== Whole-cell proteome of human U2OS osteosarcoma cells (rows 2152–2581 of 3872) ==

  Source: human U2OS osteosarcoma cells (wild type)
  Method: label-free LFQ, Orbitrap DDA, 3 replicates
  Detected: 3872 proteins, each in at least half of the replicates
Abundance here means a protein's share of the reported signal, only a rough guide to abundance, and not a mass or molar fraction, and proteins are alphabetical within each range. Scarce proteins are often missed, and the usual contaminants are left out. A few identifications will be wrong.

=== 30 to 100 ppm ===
Aladin (AAAS); Alpha- and gamma-adaptin-binding protein p34 (AAGAB); AP2-associated protein kinase 1 (AAK1); Alanyl-tRNA editing protein Aarsd1 (AARSD1); Peroxisomal acyl-coenzyme A oxidase 1 (ACOX1); Adenosine deaminase (ADA); ADP-dependent glucokinase (ADPGK); Arf-GAP domain and FG repeat-containing protein 1 (AGFG1); Acylglycerol kinase, mitochondrial (AGK); Glycogen debranching enzyme (AGL); Apoptosis-inducing factor 1, mitochondrial (AIFM1); Ferroptosis suppressor protein 1 (AIFM2); Adenylate kinase isoenzyme 1 (AK1); Aflatoxin B1 aldehyde reductase member 2 (AKR7A2); CD166 antigen (ALCAM); Aldehyde dehydrogenase family 16 member A1 (ALDH16A1); Chitobiosyldiphosphodolichol beta-mannosyltransferase (ALG1); RNA demethylase ALKBH5 (ALKBH5); Anaphase-promoting complex subunit 7 (ANAPC7); Ankyrin repeat and LEM domain-containing protein 2 (ANKLE2); Ankyrin repeat domain-containing protein 17 (ANKRD17); AP-1 complex subunit sigma-1A (AP1S1/AP1S2); AP-3 complex subunit sigma-1 (AP3S1).
DNA dC->dU-editing enzyme APOBEC-3B (APOBEC3B); DNA dC->dU-editing enzyme APOBEC-3C (APOBEC3C); ADP-ribosylation factor GTPase-activating protein 2 (ARFGAP2); Arfaptin-2 (ARFIP2); ADP-ribosylation factor-like protein 2 (ARL2); Argininosuccinate lyase (ASL); V-type proton ATPase subunit H (ATP6V1H); Lipid droplet-regulating VLDL assembly factor AUP1 (AUP1); BRISC and BRCA1-A complex member 2 (BABAM2); BAR/IMD domain-containing adapter protein 2-like 1 (BAIAP2L1); Tyrosine-protein kinase BAZ1B (BAZ1B); Bcl-2-like protein 13 (BCL2L13); Dehydrogenase/reductase SDR family member 6 (BDH2); Biorientation of chromosomes in cell division protein 1-like 1 (BOD1L1); Golgi-resident adenosine 3',5'-bisphosphate 3'-phosphatase (BPNT2); Protein BRICK1 (BRK1); Protein BUD31 homolog (BUD31); Carbonic anhydrase 12 (CA12); Calcium/calmodulin-dependent protein kinase type IV (CAMK4); Coiled-coil domain-containing protein 43 (CCDC43); Coiled-coil domain-containing protein 6 (CCDC6); Cyclin-K (CCNK); Cell division cycle protein 23 homolog (CDC23).
Cell division cycle protein 27 homolog (CDC27); Cyclin-dependent kinase 4 (CDK4); Cyclin-dependent kinase 9 (CDK9); Centrosomal protein 43 (CEP43); Ceramide synthase 2 (CERS2); MICOS complex subunit MIC19 (CHCHD3); Chitinase domain-containing protein 1 (CHID1); Charged multivesicular body protein 2a (CHMP2A); Charged multivesicular body protein 4b (CHMP4B); Calcineurin B homologous protein 1 (CHP1); Cold-inducible RNA-binding protein (CIRBP); Dual specificity protein kinase CLK3 (CLK3); Methylosome subunit pICln (CLNS1A); Lipid scramblase CLPTM1L (CLPTM1L); N-acylneuraminate cytidylyltransferase (CMAS); CCR4-NOT transcription complex subunit 3 (CNOT3); CCR4-NOT transcription complex subunit 9 (CNOT9); Protein canopy homolog 2 (CNPY2); Protein canopy homolog 3 (CNPY3); Coilin (COIL); Collagen alpha-2(VI) chain (COL6A2); COMM domain-containing protein 2 (COMMD2); Coatomer subunit gamma-2 (COPG2).
COP9 signalosome complex subunit 7b (COPS7B); Cleavage and polyadenylation specificity factor subunit 2 (CPSF2); Dihydropyrimidinase-related protein 1 (CRMP1); Crooked neck-like protein 1 (CRNKL1); Tyrosine-protein kinase CSK (CSK); Casein kinase I isoform delta (CSNK1D/CSNK1E); Transcriptional repressor CTCF (CTCF); CTD small phosphatase-like protein 2 (CTDSPL2); Cathepsin Z (CTSZ); Cullin-1 (CUL1); Cullin-4B (CUL4B); Homeobox protein cut-like 1 (CUX1); Dystroglycan 1 (DAG1); DDB1- and CUL4-associated factor 1 (DCAF1); Dynactin subunit 5 (DCTN5); dCTP pyrophosphatase 1 (DCTPP1); DNA damage-binding protein 2 (DDB2); DDRGK domain-containing protein 1 (DDRGK1); ATP-dependent RNA helicase DDX24 (DDX24); ATP-dependent RNA helicase DDX54 (DDX54); DNA fragmentation factor subunit alpha (DFFA); Delta(24)-sterol reductase (DHCR24); Dihydrofolate reductase (DHFR).
ATP-dependent RNA helicase DHX29 (DHX29); Disks large-associated protein 5 (DLGAP5); DnaJ homolog subfamily B member 5 (DNAJB5); DnaJ homolog subfamily C member 13 (DNAJC13); Mitochondrial import inner membrane translocase subunit TIM14 (DNAJC19); Deoxyribonuclease-2-alpha (DNASE2); 5-hydroxymethyl-dUMP N-hydrolase (DNPH1); Dr1-associated corepressor (DRAP1); Dynein light chain Tctex-type 1 (DYNLT1); Enhancer of mRNA-decapping protein 3 (EDC3); Elongation factor-like GTPase 1 (EFL1); Translation initiation factor eIF2B subunit delta (EIF2B4); Elongator complex protein 1 (ELP1); ER membrane protein complex subunit 1 (EMC1); Bifunctional epoxide hydrolase 2 (EPHX2); DNA excision repair protein ERCC-6-like (ERCC6L); ERI1 exoribonuclease 3 (ERI3); Extended synaptotagmin-2 (ESYT2); Persulfide dioxygenase ETHE1, mitochondrial (ETHE1); Exocyst complex component 1 (EXOC1); Exocyst complex component 4 (EXOC4); Exosome complex component 10 (EXOSC10); Exosome complex component RRP46 (EXOSC5).
Exosome complex component MTR3 (EXOSC6); FAS-associated death domain protein (FADD); Oxaloacetate tautomerase FAHD2A, mitochondrial (FAHD2A/FAHD2B); Protein FAM162A (FAM162A); Protein FAM241B (FAM241B); Protein FAM3C (FAM3C); Protein FAM91A1 (FAM91A1); FH1/FH2 domain-containing protein 1 (FHOD1); Mitochondrial fission 1 protein (FIS1); Peptidyl-prolyl cis-trans isomerase FKBP9 (FKBP9); FAD synthase (FLAD1); Flotillin-1 (FLOT1); Flotillin-2 (FLOT2); Protein farnesyltransferase/geranylgeranyltransferase type-1 subunit alpha (FNTA); Protein FRG1 (FRG1); Protein furry homolog-like (FRYL); GA-binding protein alpha chain (GABPA); Galactose mutarotase (GALM); N-acetylgalactosaminyltransferase 7 (GALNT7); Transcriptional repressor p66-beta (GATAD2B); Lysosomal acid glucosylceramidase (GBA1); GRIP and coiled-coil domain-containing protein 2 (GCC2); Ribosome-releasing factor 2, mitochondrial (GFM2).
GRB10-interacting GYF protein 2 (GIGYF2); Alpha-galactosidase A (GLA); Golgi integral membrane protein 4 (GOLIM4); Golgi-associated PDZ and coiled-coil motif-containing protein (GOPC); GrpE protein homolog 1, mitochondrial (GRPEL1); Glycogen synthase kinase-3 beta (GSK3B); Transcription initiation factor IIB (GTF2B); General transcription factor 3C polypeptide 1 (GTF3C1); General transcription factor 3C polypeptide 4 (GTF3C4); GTP-binding protein 1 (GTPBP1); Histone H1.4 (H1-4/H1-3); Factor VII-activating protease (HABP2); HBS1-like protein (HBS1L); Protein deacetylase HDAC6 (HDAC6); Heme-binding protein 1 (HEBP1); Probable E3 ubiquitin-protein ligase HERC1 (HERC1); Protein HGH1 homolog (HGH1); 3-hydroxyisobutyrate dehydrogenase, mitochondrial (HIBADH); Huntingtin-interacting protein 1-related protein (HIP1R); Helicase-like transcription factor (HLTF); High mobility group protein 20A (HMG20A); High mobility group protein HMGI-C (HMGA2); Heterogeneous nuclear ribonucleoprotein L-like (HNRNPLL).
Heterochromatin protein 1-binding protein 3 (HP1BP3); Histone PARylation factor 1 (HPF1); Estradiol 17-beta-dehydrogenase 11 (HSD17B11); Heat shock factor protein 1 (HSF1); Isocitrate dehydrogenase [NADP], mitochondrial (IDH2); Protein Red (IK); Inosine-5'-monophosphate dehydrogenase 1 (IMPDH1); Inverted formin-2 (INF2); Integrator complex subunit 5 (INTS5); Integrator complex subunit 9 (INTS9); Inosine triphosphate pyrophosphatase (ITPA); Inositol 1,4,5-trisphosphate-gated calcium channel ITPR3 (ITPR3); Bifunctional arginine demethylase and lysyl-hydroxylase JMJD6 (JMJD6); Histone acetyltransferase KAT7 (KAT7); Lysine-specific demethylase 2A (KDM2A); Lysine-specific demethylase 3A (KDM3A); KRR1 small subunit processome component homolog (KRR1); Serine beta-lactamase-like protein LACTB, mitochondrial (LACTB); Ragulator complex protein LAMTOR1 (LAMTOR1); La-related protein 7 (LARP7); Ribosomal biogenesis protein LAS1L (LAS1L); Galectin-3-binding protein (LGALS3BP); DNA ligase 3 (LIG3).
Protein lin-7 homolog C (LIN7C); Lethal(2) giant larvae protein homolog 1 (LLGL1); Lipoma-preferred partner (LPP); Prolow-density lipoprotein receptor-related protein 1 (LRP1); Leucine-rich repeat-containing protein 47 (LRRC47); Protein LSM12 (LSM12); U6 snRNA-associated Sm-like protein LSm3 (LSM3); U6 snRNA-associated Sm-like protein LSm4 (LSM4); U6 snRNA-associated Sm-like protein LSm7 (LSM7); Leucine zipper protein 1 (LUZP1); Mesencephalic astrocyte-derived neurotrophic factor (MANF); Microtubule-associated protein 1S (MAP1S); Mitogen-activated protein kinase 8 (MAPK8); E3 ubiquitin-protein ligase MARCHF5 (MARCHF5); Methyl-CpG-binding domain protein 3 (MBD3); Cell surface glycoprotein MUC18 (MCAM); Methylcrotonoyl-CoA carboxylase beta chain, mitochondrial (MCCC2); Calcium uniporter protein, mitochondrial (MCU); Mediator of RNA polymerase II transcription subunit 15 (MED15); Methionine aminopeptidase 2 (METAP2); tRNA (guanine-N(7)-)-methyltransferase (METTL1); Alpha-1,6-mannosyl-glycoprotein 2-beta-N-acetylglucosaminyltransferase (MGAT2); Protein MIX23 (MIX23).
Protein MON2 homolog (MON2); Large ribosomal subunit protein uL11m (MRPL11); Large ribosomal subunit protein uL15m (MRPL15); Large ribosomal subunit protein uL22m (MRPL22); Large ribosomal subunit protein uL23m (MRPL23); Large ribosomal subunit protein mL41 (MRPL41); Large ribosomal subunit protein uL29m (MRPL47); Large ribosomal subunit protein mL49 (MRPL49); Large ribosomal subunit protein mL63 (MRPL57); Small ribosomal subunit protein uS15m (MRPS15); Small ribosomal subunit protein mS25 (MRPS25); Small ribosomal subunit protein mS26 (MRPS26); Large ribosomal subunit protein mL65 (MRPS30); Small ribosomal subunit protein uS9m (MRPS9); Myocardin-related transcription factor B (MRTFB); Metallothionein-1E (MT1E); Mitochondrial carrier homolog 1 (MTCH1); Protein LYRIC (MTDH); Myotubularin-related protein 12 (MTMR12); Serine/threonine-protein kinase mTOR (MTOR); Myotrophin (MTPN); Myosin regulatory light polypeptide 9 (MYL9); N-alpha-acetyltransferase 25, NatB auxiliary subunit (NAA25).
Neutral cholesterol ester hydrolase 1 (NCEH1); Nuclear receptor coactivator 5 (NCOA5); Nucleoporin NDC1 (NDC1); Kinetochore protein NDC80 homolog (NDC80); Nuclear distribution protein nudE homolog 1 (NDE1); Necdin (NDN); Protein NDRG1 (NDRG1); Protein NDRG2 (NDRG2); Protein arginine methyltransferase NDUFAF7, mitochondrial (NDUFAF7); NADH dehydrogenase [ubiquinone] 1 beta subcomplex subunit 4 (NDUFB4); NADH dehydrogenase [ubiquinone] 1 beta subcomplex subunit 5, mitochondrial (NDUFB5); NADH dehydrogenase [ubiquinone] 1 beta subcomplex subunit 9 (NDUFB9); Neurofibromin (NF1); Nuclear factor NF-kappa-B p100 subunit (NFKB2); NFU1 iron-sulfur cluster scaffold homolog, mitochondrial (NFU1); Neuroguidin (NGDN); NHL repeat-containing protein 2 (NHLRC2); NIF3-like protein 1 (NIF3L1); Notchless protein homolog 1 (NLE1); Nucleolar complex protein 4 homolog (NOC4L); Nucleolar protein 10 (NOL10); Nucleolar protein 6 (NOL6); Polynucleotide 5'-hydroxyl-kinase NOL9 (NOL9).
Nurim (NRM); Ribosome biogenesis protein NSA2 homolog (NSA2); Cytosolic Fe-S cluster assembly factor NUBP1 (NUBP1); Tudor-interacting repair regulator protein (NUDT16L1); Nuclear pore membrane glycoprotein 210 (NUP210); Nuclear pore complex protein Nup50 (NUP50); Nucleoporin p58/p45 (NUP58); Nuclear pore glycoprotein p62 (NUP62); Nuclear RNA export factor 1 (NXF1); Protein O-GlcNAcase (OGA); Dynamin-like GTPase OPA1, mitochondrial (OPA1); Optineurin (OPTN); Oxysterol-binding protein-related protein 10 (OSBPL10); Oxysterol-binding protein-related protein 9 (OSBPL9); tRNA N6-adenosine threonylcarbamoyltransferase (OSGEP); Prolyl 3-hydroxylase 3 (P3H3); Poly(A)-specific ribonuclease PARN (PARN); Gamma-parvin (PARVG); Choline-phosphate cytidylyltransferase A (PCYT1A/PCYT1B); PDZ and LIM domain protein 5 (PDLIM5); Sister chromatid cohesion protein PDS5 homolog B (PDS5B); Pyridoxal-dependent decarboxylase domain-containing protein 1 (PDXDC1); Peflin (PEF1).
Protein pelota homolog (PELO); 6-phosphogluconolactonase (PGLS); PHD and RING finger domain-containing protein 1 (PHRF1); GPI-anchor transamidase component PIGS (PIGS); GPI-anchor transamidase component PIGT (PIGT); Serine/threonine-protein kinase N2 (PKN2); Putative phospholipase B-like 2 (PLBD2); Perilipin-2 (PLIN2); Plexin-B2 (PLXNB2); Phosphomevalonate kinase (PMVK); Polymerase delta-interacting protein 2 (POLDIP2); Polymerase delta-interacting protein 3 (POLDIP3); DNA-directed RNA polymerase II subunit RPB1 (POLR2A); DNA-directed RNA polymerase II subunit RPB3 (POLR2C); DNA-directed RNA polymerase II subunit RPB9 (POLR2I); DNA-directed RNA polymerase III subunit RPC1 (POLR3A); Serum paraoxonase/arylesterase 2 (PON2); Phosphopantothenate--cysteine ligase (PPCS); Liprin-beta-1 (PPFIBP1); Peptidyl-prolyl cis-trans isomerase F, mitochondrial (PPIF); Peptidyl-prolyl cis-trans isomerase-like 3 (PPIL3); Peptidyl-prolyl cis-trans isomerase-like 4 (PPIL4); RelA-associated inhibitor (PPP1R13L).
Nuclear inhibitor of protein phosphatase 1 (PPP1R8); Serine/threonine-protein phosphatase 4 regulatory subunit 1 (PPP4R1); Peptidylprolyl isomerase domain and WD repeat-containing protein 1 (PPWD1); Protein kinase C alpha type (PRKCA); Protein arginine N-methyltransferase 3 (PRMT3); Proteasome assembly chaperone 1 (PSMG1); Prostaglandin E synthase 2 (PTGES2); Prostaglandin reductase 1 (PTGR1); Focal adhesion kinase 1 (PTK2); Inactive tyrosine-protein kinase 7 (PTK7); Putative peptidyl-tRNA hydrolase PTRHD1 (PTRHD1); Pumilio homolog 1 (PUM1); Transcriptional activator protein Pur-alpha (PURA); Transcriptional regulator protein Pur-beta (PURB); Pseudouridylate synthase 1 homolog (PUS1); Pseudouridylate synthase 7 homolog (PUS7); KH domain-containing RNA-binding protein QKI (QKI); Queuosine 5'-phosphate N-glycosylase/hydrolase (QNG1); Transcriptional regulator QRICH1 (QRICH1); Queuine tRNA-ribosyltransferase catalytic subunit 1 (QTRT1); Queuine tRNA-ribosyltransferase accessory subunit 2 (QTRT2); Rab3 GTPase-activating protein catalytic subunit (RAB3GAP1); Rab3 GTPase-activating protein non-catalytic subunit (RAB3GAP2).
Ras-related protein Rab-5A (RAB5A); Rab GTPase-activating protein 1 (RABGAP1); Ankycorbin (RAI14); Ran-binding protein 3 (RANBP3); Rap1 GTPase-GDP dissociation stimulator 1 (RAP1GDS1); Retinoblastoma-binding protein 5 (RBBP5); RNA-binding protein 12B (RBM12B); Splicing factor 45 (RBM17); RNA-binding protein 3 (RBM3); RNA binding motif protein, X-linked-like-1 (RBMXL1); RNA 3'-terminal phosphate cyclase-like protein (RCL1); E3 ubiquitin-protein ligase RING1 (RING1); Regulator of microtubule dynamics protein 1 (RMDN1); E3 ubiquitin-protein ligase BRE1A (RNF20); Reactive oxygen species modulator 1 (ROMO1); RNA polymerase II-associated protein 1 (RPAP1); RNA polymerase II-associated protein 3 (RPAP3); Ras-related protein R-Ras2 (RRAS2); Ribosomal RNA processing protein 1 homolog B (RRP1B); Lysine-specific demethylase 9 (RSBN1); RNA polymerase-associated protein RTF1 homolog (RTF1); RUN and FYVE domain-containing protein 1 (RUFY1); Deoxynucleoside triphosphate triphosphohydrolase SAMHD1 (SAMHD1).
SAP30-binding protein (SAP30BP); SR-related and CTD-associated factor 4 (SCAF4); Protein SCO1 homolog, mitochondrial (SCO1); 45 kDa calcium-binding protein (SDF4); Protein transport protein Sec24B (SEC24B); Sideroflexin-3 (SFXN3); Endophilin-B1 (SH3GLB1); SHC-transforming protein 1 (SHC1); Serine hydroxymethyltransferase, cytosolic (SHMT1); Paired amphipathic helix protein Sin3a (SIN3A); Superkiller complex protein 8 (SKIC8); Monocarboxylate transporter 1 (SLC16A1); Adenosine 3'-phospho 5'-phosphosulfate transporter 1 (SLC35B2); Sodium-coupled neutral amino acid symporter 2 (SLC38A2); Kanadaptin (SLC4A1AP); STE20-like serine/threonine-protein kinase (SLK); Stromal membrane-associated protein 1 (SMAP1); SWI/SNF-related matrix-associated actin-dependent regulator of chromatin subfamily A member 4 (SMARCA4); Structural maintenance of chromosomes flexible hinge domain-containing protein 1 (SMCHD1); Sorting nexin-3 (SNX3); Sorting nexin-5 (SNX5); C-Jun-amino-terminal kinase-interacting protein 4 (SPAG9); Kinetochore protein Spc25 (SPC25).
Serine palmitoyltransferase 1 (SPTLC1); SLIT-ROBO Rho GTPase-activating protein 2 (SRGAP2/SRGAP2B/SRGAP2C/…); Signal recognition particle 19 kDa protein (SRP19); SRSF protein kinase 1 (SRPK1); Serine/arginine-rich splicing factor 11 (SRSF11); Signal transducing adapter molecule 1 (STAM); Serine/threonine-protein kinase 24 (STK24); Striatin-interacting protein 1 (STRIP1/STRIP2); Striatin-3 (STRN3); Syntaxin-7 (STX7); Inactive C-alpha-formylglycine-generating enzyme 2 (SUMF2); Switch-associated protein 70 (SWAP70); Transforming acidic coiled-coil-containing protein 3 (TACC3); TBC1 domain family member 10B (TBC1D10B); TBC1 domain family member 23 (TBC1D23); Tubulin-specific chaperone C (TBCC); Testis-expressed protein 10 (TEX10); tRNA (32-2'-O)-methyltransferase regulator THADA (THADA); Mitochondrial import inner membrane translocase subunit Tim10 (TIMM10); Mitochondrial import receptor subunit TOM20 homolog (TOMM20); DNA topoisomerase 2-beta (TOP2B); Torsin-1A-interacting protein 2 (TOR1AIP2); E3 ubiquitin-protein ligase TRIM21 (TRIM21).
tRNA (guanine(27)-N(2))-dimethyltransferase (TRMT1L); CCA tRNA nucleotidyltransferase 1, mitochondrial (TRNT1); Pre-rRNA-processing protein TSR1 homolog (TSR1); TELO2-interacting protein 1 homolog (TTI1); Gamma-tubulin complex component 3 (TUBGCP3); Speckle targeted PIP5K1A-regulated poly(A) polymerase (TUT1); Thioredoxin domain-containing protein 17 (TXNDC17); Thioredoxin domain-containing protein 5 (TXNDC5); Thioredoxin reductase 2, mitochondrial (TXNRD2); NEDD8-activating enzyme E1 catalytic subunit (UBA3); Ubiquitin-conjugating enzyme E2 C (UBE2C); Ubiquitin conjugation factor E4 B (UBE4B); Ubiquitin-like protein 5 (UBL5); Ubiquilin-4 (UBQLN4); E3 ubiquitin-protein ligase UBR5 (UBR5); UBX domain-containing protein 7 (UBXN7); Ubiquitin carboxyl-terminal hydrolase isozyme L3 (UCHL3); E3 UFM1-protein ligase 1 (UFL1); Ufm1-specific protease 2 (UFSP2); E3 ubiquitin-protein ligase UHRF1 (UHRF1); Cytochrome b-c1 complex subunit 7 (UQCRB); Ubiquitin carboxyl-terminal hydrolase 11 (USP11); Ubiquitin carboxyl-terminal hydrolase 24 (USP24).
Ubiquitin carboxyl-terminal hydrolase 38 (USP38); Ubiquitin carboxyl-terminal hydrolase 9X (USP9X/USP9Y); U3 small nucleolar RNA-associated protein 18 homolog (UTP18); Vacuolar protein-sorting-associated protein 25 (VPS25); Vacuolar protein sorting-associated protein 4B (VPS4B); WW domain-containing adapter protein with coiled-coil (WAC); WW domain-binding protein 11 (WBP11); WD repeat-containing protein 75 (WDR75); Transcriptional coactivator YAP1 (YAP1); Protein YIPF5 (YIPF5); Zinc finger CCCH domain-containing protein 14 (ZC3H14); Zinc finger CCCH-type antiviral protein 1 (ZC3HAV1); Zinc finger protein-like 1 (ZFPL1); Zinc finger protein 185 (ZNF185); Protein ZNRD2 (ZNRD2); Protein zwilch homolog (ZWILCH).